## Arabidopsis thaliana GSTU16 (Glutathione S-transferase U16)

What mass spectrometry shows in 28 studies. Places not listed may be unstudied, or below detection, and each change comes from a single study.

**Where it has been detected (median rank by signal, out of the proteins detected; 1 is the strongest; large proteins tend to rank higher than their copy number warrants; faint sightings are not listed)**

- seed	#610 of 4600 (2 studies, 550 to 670)
- dry seed	#800 of 2800 (1 study)
- leaf	#1100 of 2200 (4 studies, 980 to 1300)
- leaf epidermis (Arabidopsis thaliana with Fusarium graminearum)	#1600 of 3600 (1 study)
- seedling	#2000 of 4800 (12 studies, middle half 1800 to 2200)
- leaf epidermis	#1900 of 3700 (1 study)
- whole plant	#2200 of 4800 (4 studies, 2000 to 3000)
- shoot	#2800 of 5200 (2 studies, 2700 to 3000)

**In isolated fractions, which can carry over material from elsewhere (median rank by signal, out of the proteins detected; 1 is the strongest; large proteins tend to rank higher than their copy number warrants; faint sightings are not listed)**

- seed, monosomes	#960 of 6300 (1 study)
- seed, polysomes	#1500 of 5300 (1 study)

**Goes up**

- seeds of Arabidopsis thaliana accession Cvi-0 vs seeds of Arabidopsis thaliana accession Col-0; Cvi-0 vs Col-0, imbibed seeds, monosomal fraction: 2.9x (n=3)
- seeds of Arabidopsis thaliana accession Cvi-0 vs seeds of Arabidopsis thaliana accession Col-0; Cvi-0 vs Col-0, imbibed seeds, polysomal fraction: 3.1x (n=3)
- seedlings of Arabidopsis thaliana Col-0; 150 mM NaCl for 2 days vs untreated, in Col-0: 1.7x (n=3)
- 8-day-old dark-grown seedlings of Arabidopsis thaliana; lon1-1 mutant vs wild type Col-0: 1.6x (n=3)
- whole Arabidopsis thaliana plants; var1-1 mutant vs wild type, under cold stress at 12 °C: 2.2x (n=3)
- Arabidopsis thaliana cell suspension cultures; light-grown vs dark-grown: quantified only in light (n=4)
- Arabidopsis thaliana Col-0 plants; nitrogen starvation vs control with nitrogen: 1.6x (n=4)
- Arabidopsis thaliana plants; nitrogen starvation vs control with nitrogen, in atg5 knockout: 1.9x (n=4)
- Arabidopsis thaliana plants; nitrogen starvation vs control with nitrogen, in atg7 knockout: 1.7x (n=4)
- Arabidopsis thaliana plants; nitrogen starvation vs control with nitrogen, in atg8 nine-gene mutant: 1.8x (n=4)